Serpin A3-1 (SERPINA3-1) in Bos taurus

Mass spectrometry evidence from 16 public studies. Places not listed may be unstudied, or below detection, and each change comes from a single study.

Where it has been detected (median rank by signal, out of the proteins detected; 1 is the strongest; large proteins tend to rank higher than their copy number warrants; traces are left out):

- vitreous humor [no. 13 of 1200 (1 study)]
- blood serum [no. 17 of 400 (1 study)]
- blood plasma [no. 23 of 220 (2 studies, 14 to 32)]
- long bone [no. 48 of 90 (1 study)]
- arcuate nucleus [no. 360 of 4300 (1 study)]
- milk [no. 140 of 400 (1 study)]
- rumen wall [no. 170 of 560 (1 study)]
- yogurt (microbial community with Bos taurus) [no. 180 of 580 (1 study)]
- liver [no. 210 of 720 (1 study)]
- submandibular gland [no. 440 of 3100 (1 study)]
- sour cream (microbial community with Bos taurus) [no. 210 of 400 (1 study)]
- cottage cheese (microbial community with Bos taurus) [no. 300 of 700 (1 study)]
- longissimus thoracis muscle [no. 400 of 600 (1 study)]
- Brie cheese (microbial community with Bos taurus) [no. 780 of 1400 (1 study)]
- granulosa cells [no. 1500 of 4100 (1 study)]

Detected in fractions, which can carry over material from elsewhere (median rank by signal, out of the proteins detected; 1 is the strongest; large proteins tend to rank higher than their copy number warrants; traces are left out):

- milk, extracellular vesicles [no. 21 of 490 (1 study)]
- uterine fluid, extracellular vesicles [no. 90 of 2100 (1 study)]
- BL20 cells, extracellular vesicles (Bos taurus with Theileria annulata) [no. 140 of 810 (1 study)]
- wastewater, soluble fraction (Homo sapiens with Sus scrofa with Gallus gallus with Bos taurus with Rattus norvegicus with Mus musculus) [no. 140 of 620 (1 study)]

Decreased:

- heat inactivation after EV depletion vs no heat inactivation [small extracellular vesicles isolated by ultracentrifugation from foetal bovine serum]: 3x (n=3)
- heat inactivation after EV depletion vs heat inactivation before EV depletion [small extracellular vesicles isolated by ultracentrifugation from foetal bovine serum]: 5.4x (n=3)